## GPT (alanine transaminase), Felis catus [A0ABI7VSH9]

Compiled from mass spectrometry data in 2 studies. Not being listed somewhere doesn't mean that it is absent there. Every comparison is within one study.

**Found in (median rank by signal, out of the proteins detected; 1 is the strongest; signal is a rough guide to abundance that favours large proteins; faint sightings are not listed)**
• renal cortex  rank 560 of 2600 (1 study)
• renal medulla  rank 880 of 2400 (1 study)
• skeletal muscle  rank 820 of 2100 (1 study)